**DNAAF8, Dynein axonemal assembly factor 8, Homo sapiens**

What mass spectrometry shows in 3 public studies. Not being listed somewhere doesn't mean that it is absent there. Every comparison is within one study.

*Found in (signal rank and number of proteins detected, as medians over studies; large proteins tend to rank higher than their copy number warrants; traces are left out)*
- iPSC-derived neural stem cells (Homo sapiens with Dengue virus): #360 of 1500 (1 study)
- iPSC-derived neural stem cells: #380 of 1500 (1 study)
- iPSC-derived neural stem cells (Homo sapiens with Zika virus): #430 of 1500 (1 study)
- testis: #2300 of 5700 (1 study)

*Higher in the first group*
- human HEK293T cells; miR-34a vs negative control siRNA: 1.4-fold (n=5)
- human HEK293T cells; abasic-modified miR-34a vs negative control siRNA: 1.3-fold (n=5)